# WHI2 (Growth regulation protein) in Saccharomyces cerevisiae [P12611]

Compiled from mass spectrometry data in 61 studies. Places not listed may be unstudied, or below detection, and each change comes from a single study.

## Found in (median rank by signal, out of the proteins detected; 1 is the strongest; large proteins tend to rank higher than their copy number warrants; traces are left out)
- cultured cells [#1800 of 3500 (55 studies, middle half 1400 to 2000)]
- meiotic cells [#1700 of 2600 (1 study)]

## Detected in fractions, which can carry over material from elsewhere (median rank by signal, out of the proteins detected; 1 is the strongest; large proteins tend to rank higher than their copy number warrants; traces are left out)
- cultured cells, insoluble fraction [#910 of 3200 (1 study)]
- cultured cells, chromatin [#1200 of 4000 (1 study)]

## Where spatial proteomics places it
- plasma membrane [yeast cells]

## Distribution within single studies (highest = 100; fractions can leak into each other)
- fractions of cultured cells: ER membranes, Rtn1 immunoisolation 100, crude membranes 86, carbonate-washed membranes 69, whole 48
- fractions of cultured cells: 1,000 g pellet 100, 3,000 g pellet 90, 6,000 g pellet 67, 12,000 g pellet 60, down to cytosol 16

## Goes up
- Saccharomyces cerevisiae chemostat cultures at dilution rate 0.2 per hour | nitrogen limitation (C/N 30) vs carbon limitation | 2.1x (n=2)
- Saccharomyces cerevisiae chemostat cultures at dilution rate 0.2 per hour | nitrogen limitation (C/N 50) vs carbon limitation | 2.4x (n=2)
- Saccharomyces cerevisiae chemostat cultures at dilution rate 0.2 per hour | nitrogen limitation (C/N 115) vs carbon limitation | 2.8x (n=2)

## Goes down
- Saccharomyces cerevisiae P1 strain colonies grown 4 days on GMA medium | whi2 deletion vs wild type | quantified only in P1 control (n=3)
- Saccharomyces cerevisiae P1 strain colonies grown 4 days on GMA medium | psr1 psr2 double deletion vs wild type | 1.6x (n=3)
- Saccharomyces cerevisiae cells | 42 °C for 60 min vs 25 °C, Hsf1-depleted Msn2/4-deleted cells | 2x (n=3)
- Saccharomyces cerevisiae BY4741 yeast cells | spe1 deletion vs wild type, both under 6 h nitrogen starvation | 1.9x (n=4)

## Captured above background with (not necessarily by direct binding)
- cobalt-affinity pull-downs from UV-irradiated Saccharomyces cerevisiae W303 cells | His-Hsc82 pull-down vs untagged strain pull-down | 2.6x (n=3)
- pull-downs with peptide-coupled SulfoLink beads from cytosolic fractions of Saccharomyces cerevisiae grown on glycerol medium | Tom6 wild-type trap-peptide pull-down vs cysteine-blocked control beads | quantified only in Tom6 wt peptide (n=3)
- pull-downs with peptide-coupled SulfoLink beads from cytosolic fractions of Saccharomyces cerevisiae grown on glycerol medium | Tom6 Pfa trap-peptide pull-down vs cysteine-blocked control beads | quantified only in Tom6 Pfa peptide (n=3)

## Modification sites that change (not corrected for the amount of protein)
- S134 phosphorylation (P12611): Saccharomyces cerevisiae wild-type cells grown in synthetic dextrose complete medium | nitrogen starvation vs exponential growth, wild type | 3x higher (n=6)
- S241 phosphorylation (P12611): Saccharomyces cerevisiae wild-type cells grown in synthetic dextrose complete medium | nitrogen starvation vs exponential growth, wild type | 2.4x higher (n=6)
- S341 phosphorylation (P12611): Saccharomyces cerevisiae wild-type cells grown in synthetic dextrose complete medium | nitrogen starvation vs exponential growth, wild type | 5.5x higher (n=6)
- S343 phosphorylation (P12611): Saccharomyces cerevisiae wild-type cells grown in synthetic dextrose complete medium | nitrogen starvation vs exponential growth, wild type | 3.3x higher (n=6)
- S346 phosphorylation (P12611): Saccharomyces cerevisiae wild-type cells grown in synthetic dextrose complete medium | nitrogen starvation vs exponential growth, wild type | 1.9x higher (n=6)
- S355 phosphorylation (P12611): Saccharomyces cerevisiae wild-type cells grown in synthetic dextrose complete medium | nitrogen starvation vs exponential growth, wild type | 3.1x higher (n=6)
- S378 phosphorylation (P12611): Saccharomyces cerevisiae wild-type cells grown in synthetic dextrose complete medium | nitrogen starvation vs exponential growth, wild type | 3.7x higher (n=6)
- S380 phosphorylation (P12611): Saccharomyces cerevisiae wild-type cells grown in synthetic dextrose complete medium | nitrogen starvation vs exponential growth, wild type | 3.5x higher (n=6)
- T344 phosphorylation (P12611): Saccharomyces cerevisiae wild-type cells grown in synthetic dextrose complete medium | nitrogen starvation vs exponential growth, wild type | 5.3x higher (n=6)
- T352 phosphorylation (P12611): Saccharomyces cerevisiae cells grown in synthetic dextrose complete medium | rapamycin for 1 h vs untreated, in npr1 deletion cells | 1.9x higher (n=3)
- T356 phosphorylation (P12611): Saccharomyces cerevisiae wild-type cells grown in synthetic dextrose complete medium | nitrogen starvation vs exponential growth, wild type | 3.3x higher (n=6)